== TG 16:1_16:1_17:1 ==

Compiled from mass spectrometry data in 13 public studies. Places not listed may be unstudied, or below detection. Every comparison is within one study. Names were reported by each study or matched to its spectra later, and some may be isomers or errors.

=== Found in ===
left ventricle (Homo sapiens)  2 studies
MIA PaCa-2 cells (Homo sapiens)  2 studies
ear skin (Mus musculus)  2 studies
Angus cells (Canis lupus familiaris)  1 study
C2 cells (Canis lupus familiaris)  1 study
CMT27 cells (Canis lupus familiaris)  1 study
OSA8 cells (Canis lupus familiaris)  1 study
Tyler1 cells (Canis lupus familiaris)  1 study
A375 cells (Homo sapiens)  1 study
blood plasma (Homo sapiens)  1 study
PANC-1 cells (Homo sapiens)  1 study
testis (Mus musculus)  1 study
liver (Mus musculus)  1 study
mPDAC1 cells (Mus musculus)  1 study
pancreatic cancer cells (Mus musculus)  1 study

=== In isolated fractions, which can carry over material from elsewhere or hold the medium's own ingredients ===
skeletal muscle, mitochondria (Mus musculus)  1 study

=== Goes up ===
primary human subcutaneous white preadipocytes expanded in culture and differentiated into adipocytes | 3 days after induction of differentiation vs preadipocytes | 7.4× (n=3)

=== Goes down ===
ear skin of mice at 10 weeks of age | Spade vs wild type at 10 weeks | 2.9× (n=3)
KrasG12D; Trp53-null mouse pancreatic ductal adenocarcinoma cells (mPDAC1) cultured in RPMI-1640 | lipid-depleted vs lipid-replete serum, in RPMI | 1.7× (n=3)
KrasG12D; Trp53-null mouse pancreatic ductal adenocarcinoma cells (mPDAC1) cultured in TIFM | lipid-depleted vs lipid-replete serum, in TIFM | 3.1× (n=3)
KrasG12D; Trp53-null mouse pancreatic ductal adenocarcinoma cells (mPDAC1) cultured in TIFM supplemented with 1.149 mM arginine | lipid-depleted vs lipid-replete serum, in TIFM + arginine | 2.2× (n=3)